usp-39 (Ubiquitin Specific Protease) in Caenorhabditis elegans [O44787]

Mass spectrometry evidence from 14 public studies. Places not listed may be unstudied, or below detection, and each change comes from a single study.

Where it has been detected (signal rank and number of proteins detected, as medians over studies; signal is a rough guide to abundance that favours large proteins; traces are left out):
- embryo: #1200 of 1900 (1 study)
- young adult: #2400 of 5200 (2 studies, 2300 to 2600)
- gonad: #1900 of 2700 (1 study)
- whole animal: #2700 of 5500 (2 studies, 2400 to 3100)
- whole organism: #2800 of 5100 (3 studies, 2500 to 3000)
- whole body: #3100 of 5100 (3 studies, 2100 to 3200)

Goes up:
- day 6 vs day 0, wild type [insoluble protein aggregates from Caenorhabditis elegans]: 1.7× (n=3)
- added Sip1 vs no added chaperone [insoluble fraction of lysate from non-synchronized hsp-17 deletion Caenorhabditis elegans heated at 37 °C]: 3.9× (n=4)

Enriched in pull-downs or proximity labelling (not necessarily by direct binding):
- Hsp16.2 pull-down vs pre-immune serum control, at 37 °C [antiserum co-immunoprecipitations from lysate of mixed-stage Caenorhabditis elegans worms]: quantified only in Hsp16.2 37 °C (n=3)